## Pkd1, Polycystin-1 in Mus musculus

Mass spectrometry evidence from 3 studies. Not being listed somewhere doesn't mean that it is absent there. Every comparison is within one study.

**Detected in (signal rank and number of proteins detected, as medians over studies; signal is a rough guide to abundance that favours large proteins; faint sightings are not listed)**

- mammary tumor cells [rank 440 of 2700 (1 study)]
- cerebrospinal fluid [rank 1200 of 1900 (1 study)]
- thoracic aorta [rank 5400 of 7900 (1 study)]